# PKM2, Pyruvate kinase in Homo sapiens

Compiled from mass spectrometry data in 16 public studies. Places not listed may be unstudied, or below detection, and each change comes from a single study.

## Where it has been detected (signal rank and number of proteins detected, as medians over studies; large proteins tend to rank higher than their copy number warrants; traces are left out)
- pancreatic ductal adenocarcinoma cells [#2 of 1400 (1 study)]
- lens [#48 of 980 (1 study)]
- skeletal muscle interstitial fluid [#130 of 380 (1 study)]
- meninges [#340 of 2400 (1 study)]
- coronary artery smooth muscle cells [#690 of 3600 (2 studies, 510 to 880)]
- carotid artery [#230 of 370 (1 study)]
- hTERT-BJ-5ta fibroblasts [#870 of 2300 (1 study)]
- HaCaT cells [#1400 of 5400 (2 studies, 900 to 1900)]
- U-87 MG cells [#1600 of 7400 (1 study)]
- T2 cells [#1400 of 4700 (1 study)]
- podocytes [#1400 of 2900 (1 study)]
- craniopharyngioma [#2000 of 5300 (1 study)]
- GAMG cells [#2700 of 7400 (1 study)]
- TIG-3 cells [#2900 of 6700 (1 study)]
- HEK293 cells [#4700 of 8200 (1 study)]

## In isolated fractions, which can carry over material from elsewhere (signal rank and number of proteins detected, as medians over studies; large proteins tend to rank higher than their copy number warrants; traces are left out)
- NCI-H2081 cells, culture medium [#5 of 1400 (1 study)]
- HCC4018 cells, culture medium [#11 of 1500 (1 study)]
- HBEC34-KT cells, culture medium [#29 of 1400 (1 study)]
- RPE-1 cells, cell-derived extracellular matrix [#110 of 1200 (1 study)]

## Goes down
- complicated lesion vs atheromatous plaque [human carotid artery tissue]: quantified only in Atheroma (n=5)